**XP_020943521.1 – 14-3-3 protein theta, Sus scrofa**

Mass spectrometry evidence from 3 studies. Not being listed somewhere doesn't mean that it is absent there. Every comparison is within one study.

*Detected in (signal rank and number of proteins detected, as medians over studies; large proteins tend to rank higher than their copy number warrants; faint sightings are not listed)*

  muscle satellite cells: no. 98 of 2700 (1 study)
  heart: no. 340 of 1700 (1 study)
  skeletal muscle: no. 360 of 1800 (2 studies, 350 to 380)
  skeletal muscle (thigh): no. 380 of 1700 (1 study)
  skeletal muscle (upper arm): no. 380 of 1600 (1 study)
  biceps femoris muscle: no. 470 of 910 (1 study)
  triceps brachii muscle: no. 490 of 950 (1 study)

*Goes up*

  DMD exon 52 deletion vs wild type, younger than 1 week — skeletal muscle of domestic pigs — 1.6x (n=4)